fliM – Flagellar motor switch protein FliM in Escherichia coli

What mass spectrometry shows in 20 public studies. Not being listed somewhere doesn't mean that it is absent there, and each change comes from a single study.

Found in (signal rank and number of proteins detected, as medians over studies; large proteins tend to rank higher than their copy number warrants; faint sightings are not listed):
- cultured cells | no. 870 of 1900 (17 studies, middle half 530 to 1200)
- biofilm | no. 980 of 2400 (1 study)

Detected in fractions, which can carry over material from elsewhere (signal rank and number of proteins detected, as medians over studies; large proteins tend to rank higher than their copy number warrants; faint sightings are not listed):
- cultured cells, inclusion bodies | no. 250 of 1100 (1 study)

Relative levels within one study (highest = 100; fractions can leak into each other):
- fractions of cultured cells: membrane vesicles, gradient fraction 8 100, membrane vesicles 98, membrane vesicles, gradient fraction 10 84, membrane vesicles, gradient fraction 7 77, down to membrane vesicles, gradient fraction 3 54

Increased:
- periplasmic hGH production (DsbA signal peptide) vs empty vector [Escherichia coli W3110 Δrha cells carrying a rhamnose-inducible expression vector, grown in LB]: 1.6x (n=3)
- periplasmic hGH production (Hbp signal peptide) vs empty vector [Escherichia coli W3110 Δrha cells carrying a rhamnose-inducible expression vector, grown in LB]: 1.8x (n=3)
- miaA deletion vs wild type [extraintestinal pathogenic Escherichia coli strain UTI89 grown in LB to mid-log phase]: 1.7x (n=3)
- hfq deletion vs wild type [Escherichia coli K-12 MG1655 cells grown in Gutnick minimal medium and nitrogen-starved for 24 h]: 5.6x (n=3)
- nitroxoline-resistant mutant M7 vs wild type [Escherichia coli ATCC 25922 grown to early stationary phase in Mueller-Hinton broth]: 3.2x (n=4)

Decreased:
- nitroxoline-resistant mutant M1 vs wild type [Escherichia coli ATCC 25922 grown to early stationary phase in Mueller-Hinton broth]: quantified only in wild type (n=4)
- tolC ybjP double deletion vs wild type, exponential phase [Escherichia coli BW25113 cells grown in Mueller Hinton broth, exponential phase]: 30x (n=3)
- tolC ybjP double deletion vs wild type, stationary phase [Escherichia coli BW25113 cells grown in Mueller Hinton broth, stationary phase]: quantified only in WT stationary (n=3)